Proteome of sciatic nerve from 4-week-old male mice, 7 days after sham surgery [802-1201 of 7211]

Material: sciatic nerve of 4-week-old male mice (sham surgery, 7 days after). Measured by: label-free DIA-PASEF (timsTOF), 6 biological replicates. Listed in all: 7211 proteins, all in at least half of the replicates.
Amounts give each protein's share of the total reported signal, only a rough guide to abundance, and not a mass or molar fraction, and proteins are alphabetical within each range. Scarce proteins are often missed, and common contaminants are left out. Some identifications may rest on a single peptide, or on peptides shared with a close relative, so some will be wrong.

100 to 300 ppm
- A2m/Pzp [Q6GQT1]
- Aars1 [Q8BGQ7]
- Abcb9 [Q9JJ59]
- Abhd12 [Q99LR1]
- Acaa1a [Q921H8]
- Aco1 [P28271]
- Acot1/Acot2/Acot3/… [O55137]
- Acp1 [Q9D358]
- Actn2/Actn4 [Q9JI91]
- Adss2 [P46664]
- Afm [O89020]
- Ahsa1 [Q8BK64]
- Aldh6a1 [Q9EQ20]
- Aldh7a1 [Q9DBF1]
- Alox5ap [P30355]
- Ank2 [Q8C8R3]
- Anxa11 [P97384]
- Aoc2/Aoc3 [Q812C9]
- Aoc3 [O70423]
- Ap1b1/Ap2b1 [O35643]
- Ap2a2 [P17427]
- Ap2b1 [Q9DBG3]
- Api5 [O35841]
- Apoa4 [P06728]
- Apoc3 [P33622]
- Apoh [Q01339]
- Aprt [P08030]
- Arhgap1 [Q5FWK3]
- Arhgdib [Q61599]
- Arl3 [Q9WUL7]
- Arl6ip5 [Q8R5J9]
- Arl8b [Q9CQW2]
- Armh3 [Q6PD19]
- Arpc3 [Q9JM76]
- Asah1 [Q9WV54]
- Aspa [Q8R3P0]
- Asph [Q8BSY0]
- Asrgl1 [Q8C0M9]
- Atic [Q9CWJ9]
- Atp4a [Q64436]
- Atp5if1 [O35143]
- Atp5me [Q06185]
- Atp5pf [P97450]
- Atp6v0d1 [P51863]
- Atp6v1h [Q8BVE3]
- Avil [O88398]
- Bpnt1 [Q9Z0S1]
- C1qa [P98086]
- C1qb [P14106]
- C1qbp [O35658]
- C4b [P01029]
- Camk2b/Camk2g [P28652]
- Camk2d [Q6PHZ2]
- Capn1 [O35350]
- Capza2 [P47754]
- Cav2 [Q9WVC3]
- Cbr1 [P48758]
- Cbr2 [P08074]
- Cbx1/Cbx3 [P83917]
- Cct7 [P80313]
- Cd151 [O35566]
- Cd44 [P15379]
- Cd47 [Q61735]
- Cd82 [P40237]
- Cdh1 [P09803]
- Cend1 [Q9JKC6]
- Cers2 [Q924Z4]
- Cfb [P04186]
- Chchd3 [Q9CRB9]
- Chmp4b [Q9D8B3]
- Ckap5 [A2AGT5]
- Clic4 [Q9QYB1]
- Clta [O08585]
- Cltb [Q6IRU5]
- Cma1 [P21844]
- Cnn2/Cnn3 [Q08093]
- Cnn3 [Q9DAW9]
- Cobll1 [Q3UMF0]
- Comp/Thbs4 [Q9R0G6]
- Comt [O88587]
- Copb1 [Q9JIF7]
- Cope [O89079]
- Copg1 [Q9QZE5]
- Cops2 [P61202]
- Coro1b [Q9WUM3]
- Cox5a [P12787]
- Cox6c [Q9CPQ1]
- Cpa3 [P15089]
- Cpne1/Cpne3 [Q8C166]
- Cpne6 [Q9Z140]
- Cstb [Q62426]
- Ctnna1/Ctnna3 [P26231]
- Ctnnb1/Jup [Q02248]
- Ctnnd1 [P30999]
- Ctsh [P49935]
- Ctsz [Q9WUU7]
- Cttn [Q60598]
- Cyc1 [Q9D0M3]
- Cyfip1/Cyfip2 [Q7TMB8]
- Cyria/Cyrib [Q8BHZ0]
- Dad1 [P61804]
- Dbnl [Q62418]
- Dclk1 [Q9JLM8]
- Dctn1 [O08788]
- Ddx17/Ddx5 [Q501J6]
- Ddx39a/Ddx39b [Q8VDW0]
- Ddx39b [Q9Z1N5]
- Ddx3x/Ddx3y [Q62167]
- Ddx5 [Q61656]
- Decr1 [Q9CQ62]
- Dennd4b [Q3U1Y4]
- Dhrs1 [Q99L04]
- Dlst [Q9D2G2]
- Dnpep [Q9Z2W0]
- Dpp3 [Q99KK7]
- Dst [Q91ZU6]
- Dusp15 [Q8R4V2]
- Dusp3 [Q9D7X3]
- Dync1i2 [O88487]
- Dync1li1 [Q8R1Q8]
- Dync1li2 [Q6PDL0]
- Dynlt1 [P51807]
- Echs1 [Q8BH95]
- Eef1a2 [P62631]
- Efhd1/Efhd2 [Q9D4J1]
- Efhd2 [Q9D8Y0]
- Eftud2 [O08810]
- Eif3a [P23116]
- Eif3c [Q8R1B4]
- Eif3l [Q8QZY1]
- Eif4h [Q9WUK2]
- Elavl1 [P70372]
- Eloc [P83940]
- Eml2 [Q7TNG5]
- Epdr1 [Q99M71]
- Ephb3 [P54754]
- Ephx1 [Q9D379]
- Erp29 [P57759]
- Esyt1 [Q3U7R1]
- Etfdh [Q921G7]
- Ewsr1 [Q61545]
- F2 [P19221]
- Fabp3 [P11404]
- Fbl [P35550]
- Fbln2 [P37889]
- Fbxo2 [Q80UW2]
- Fermt2 [Q8CIB5]
- Fetub [Q9QXC1]
- Fgf1 [P61148]
- Fkbp10 [Q61576]
- Fkbp3 [Q62446]
- Flnc [Q8VHX6]
- Flot1 [O08917]
- Flot2 [Q60634]
- Fyn/Yes1 [P39688]
- G6pd2/G6pdx [P97324]
- G6pdx [Q00612]
- Galk2 [Q68FH4]
- Gart [Q64737]
- Glipr2 [Q9CYL5]
- Glrx3 [Q9CQM9]
- Gm2a [Q60648]
- Gna13 [P27601]
- Gpm6b [P35803]
- Gpx7 [Q99LJ6]
- Gstm2/Gstm4/Gstm7 [P15626]
- Gstm5 [P48774]
- Gsto1 [O09131]
- Gyg1 [Q9R062]
- H2-D1
- H2-Q10/H2-Q8 [P01898]
- H2ac20/Hist2h2aa1 [Q64523]
- Hacd3 [Q8K2C9]
- Has1 [Q61647]
- Hbb-y [P02104]
- Hdgf [P51859]
- Hdhd2 [Q3UGR5]
- Hdlbp [Q8VDJ3]
- Hexb [P20060]
- Hibadh [Q99L13]
- Hnrnpa0 [Q9CX86]
- Hnrnpul2 [Q00PI9]
- Hpcal1 [P62748]
- Hsph1 [Q61699]
- Hyou1 [Q9JKR6]
- Idi1 [P58044]
- Ighm [P01872]
- Ikbip [Q9DBZ1]
- Impa1 [O55023]
- Inpp1 [P49442]
- Iqgap2 [Q3UQ44]
- Itga7 [Q61738]
- Itgav [P43406]
- Itih2 [Q61703]
- Itih5 [Q8BJD1]
- Kars1 [Q99MN1]
- Kctd12 [Q6WVG3]
- Kif5b [Q61768]
- Klc2 [O88448]
- Lama5 [Q61001]
- Lamp2 [P17047]
- Lbr [Q3U9G9]
- Limch1 [Q3UH68]
- Lin7a/Lin7b/Lin7c [Q8JZS0]
- Lman1 [Q9D0F3]
- Lrp1 [Q91ZX7]
- Lta4h [P24527]
- Map2k1/Map2k2 [P31938]
- Map6 [Q7TSJ2]
- Mapk10/Mapk8/Mapk9 [Q61831]
- Mapre1 [Q61166]
- Mapre3 [Q6PER3]
- Mapt [P10637]
- Mat2b [Q99LB6]
- Mcpt4 [P21812]
- Me1 [P06801]
- Mfap2 [P55002]
- Mfap5 [Q9QZJ6]
- Mgst1 [Q91VS7]
- Mical1 [Q8VDP3]
- Mif [P34884]
- Mme [Q61391]
- Mtap [Q9CQ65]
- Mtarc2 [Q922Q1]
- Mtch1 [Q791T5]
- Mthfd1 [Q922D8]
- Myh8 [P13542]
- Myo1a/Myo1b [O88329]
- Nae1 [Q8VBW6]
- Nans [Q99J77]
- Napa [Q9DB05]
- Napg [Q9CWZ7]
- NARS1
- Ncam1 [P13595]
- Ndufa12 [Q7TMF3]
- Ndufab1 [Q9CR21]
- Ndufb10 [Q9DCS9]
- Ndufs2 [Q91WD5]
- Ndufs3 [Q9DCT2]
- Ndufs8 [Q8K3J1]
- Ndufv1 [Q91YT0]
- Niban2 [Q8R1F1]
- Nipsnap1 [O55125]
- Nipsnap2 [O55126]
- Npc2 [Q9Z0J0]
- Npepps [Q11011]
- Nptn [P97300]
- Nsdhl [Q9R1J0]
- Nsfl1c [Q9CZ44]
- Nt5c3a [Q9D020]
- Nucks1 [Q80XU3]
- Nup85 [Q8R480]
- Nup93 [Q8BJ71]
- Oat [P29758]
- P4ha1 [Q60715]
- Pa2g4 [P50580]
- Pabpc1 [P29341]
- Pak1/Pak2/Pak3 [O88643]
- Pals2 [Q9JLB0]
- Pc [Q05920]
- Pcbp2/Pcbp3 [Q61990]
- Pcolce [Q61398]
- Pdcd6ip [Q9WU78]
- Pdlim1 [O70400]
- Pepd [Q11136]
- Pgp [Q8CHP8]
- Pgrmc1 [O55022]
- Phpt1 [Q9DAK9]
- Picalm/Snap91 [Q7M6Y3]
- Pip4k2a [O70172]
- Pls3 [Q99K51]
- Por [P37040]
- Ppic [P30412]
- Ppp1cb [P62141]
- Ppp3ca/Ppp3cb [P63328]
- Ppp3r1 [Q63810]
- Praf2 [Q9JIG8]
- Prep [Q9QUR6]
- Prkar1a [Q9DBC7]
- Prkca [P20444]
- Prkcsh [O08795]
- Prune1 [Q8BIW1]
- Prxl2a [Q9CYH2]
- Psap [Q61207]
- Psat1 [Q99K85]
- Psma3 [O70435]
- Psmb2 [Q9R1P3]
- Psmb3 [Q9R1P1]
- Psmc2 [P46471]
- Psmc3 [O88685]
- Psmd11 [Q8BG32]
- Psme2 [P97372]
- Ptcd3 [Q14C51]
- Ptges3 [Q9R0Q7]
- Ptpn6 [P29351]
- Purb [O35295]
- Pxn [Q8VI36]
- Qdpr [Q8BVI4]
- Rab11b [P46638]
- Rab13/Rab3a/Rab3b/… [Q9DD03]
- Rab18 [P35293]
- Rab35 [Q6PHN9]
- Rab3a [P63011]
- Rab5b [P61021]
- Rab8b [P61028]
- Rap2a/Rap2b/Rap2c [Q80ZJ1]
- Rbm3 [O89086]
- Rbp1 [Q00915]
- Rbx1 [P62878]
- Rdx [P26043]
- Rer1 [Q9CQU3]
- Rexo2 [Q9D8S4]
- Rhog [P84096]
- Rpl32 [P62911]
- Rps12 [P63323]
- Rps15 [P62843]
- Rps17 [P63276]
- Rtn1 [Q8K0T0]
- Rufy1/Rufy2/Rufy3 [Q8BIJ7]
- S100a11 [P50543]
- Samhd1 [Q60710]
- Sbds [P70122]
- Sbf2 [E9PXF8]
- Sccpdh [Q8R127]
- Scp2 [P32020]
- Sdhb [Q9CQA3]
- Sec11a [Q9R0P6]
- Sec23a [Q01405]
- Septin6 [Q9R1T4]
- Serbp1 [Q9CY58]
- Serping1 [P97290]
- Set [Q9EQU5]
- Sfpq [Q8VIJ6]
- Sgce [O70258]
- Sgpl1 [Q8R0X7]
- Sh3pxd2a [O89032]
- Skp1 [Q9WTX5]
- Slc25a11 [Q9CR62]
- Slc25a12 [Q8BH59]
- Slc25a18/Slc25a22 [Q9DB41]
- Slc25a24 [Q8BMD8]
- Slc3a2 [P10852]
- Snap25 [P60879]
- Snd1 [Q78PY7]
- Snrnp70 [Q62376]
- Snrpd3 [P62320]
- Snta1 [Q61234]
- Snx12/Snx3 [O70493]
- Snx2 [Q9CWK8]
- Snx3 [O70492]
- Snx5/Snx6 [Q9D8U8]
- Sod3 [O09164]
- Sorbs1 [Q62417]
- Sord [Q64442]
- Spcs1 [Q9D958]
- Spcs2 [Q9CYN2]
- Spr [Q64105]
- Srm [Q64674]
- Srsf3 [P84104]
- Srsf7 [Q8BL97]
- Ssb [P32067]
- Steap3 [Q8CI59]
- Stk39 [Q9Z1W9]
- Strap [Q9Z1Z2]
- Sucla2 [Q9Z2I9]
- Suclg1 [Q9WUM5]
- Sult1a1 [P52840]
- Surf4 [Q64310]
- Tardbp [Q921F2]
- Tex264 [E9Q137]
- Thbs4 [Q9Z1T2]
- Tmem205 [Q91XE8]
- Tmsb4x [P20065]
- Tnnc2 [P20801]
- Tnni2 [P13412]
- Tnnt3 [Q9QZ47]
- Tomm22 [Q9CPQ3]
- Trim28 [Q62318]
- Tsnax [Q9QZE7]
- Ttc7b [E9Q6P5]
- Txnl1 [Q8CDN6]
- Txnrd1 [Q9JMH6]
- U2af1 [Q9D883]
- Uaca [Q8CGB3]
- Ube2m [P61082]
- Ugdh [O70475]
- Ugp2 [Q91ZJ5]
- Urod [P70697]
- Uso1 [Q9Z1Z0]
- Usp14 [Q9JMA1]
- Usp9x [P70398]
- Vamp2/Vamp3 [P63044]
- Vapa/Vapb [Q9WV55]
- Vapb [Q9QY76]
- Vcan [Q62059]
- Vps26a [P40336]
- Vps29 [Q9QZ88]
- Vtn [P29788]
- Wars1 [P32921]
- Yars1 [Q91WQ3]